# Cystathionine beta-lyase MetC (metC) in Bacillus subtilis

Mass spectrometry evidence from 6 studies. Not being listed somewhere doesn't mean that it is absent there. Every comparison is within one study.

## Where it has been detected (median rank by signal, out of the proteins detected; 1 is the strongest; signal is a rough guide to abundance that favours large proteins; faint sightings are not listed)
pellicle biofilm: rank 110 of 2500 (1 study)
cultured cells: rank 580 of 1500 (4 studies, 230 to 760)

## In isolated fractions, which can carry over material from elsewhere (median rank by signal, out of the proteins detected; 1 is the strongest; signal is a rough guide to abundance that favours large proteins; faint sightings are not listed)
cultured cells, cytosol: rank 260 of 1100 (1 study)

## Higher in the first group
Bacillus subtilis 168 cells grown in LB | transition phase vs late exponential phase, wild type | 2.2x (n=4)